TG 18:1_26:1_18:2

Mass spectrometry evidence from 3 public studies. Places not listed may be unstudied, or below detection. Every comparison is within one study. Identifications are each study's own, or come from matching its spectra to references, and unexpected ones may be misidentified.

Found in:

  MIA PaCa-2 cells (Homo sapiens); 1 study
  PANC-1 cells (Homo sapiens); 1 study
  white adipose tissue (Homo sapiens); 1 study
  adrenal gland (Mus musculus); 1 study
  kidney (Mus musculus); 1 study
  perigonadal white adipose tissue (Mus musculus); 1 study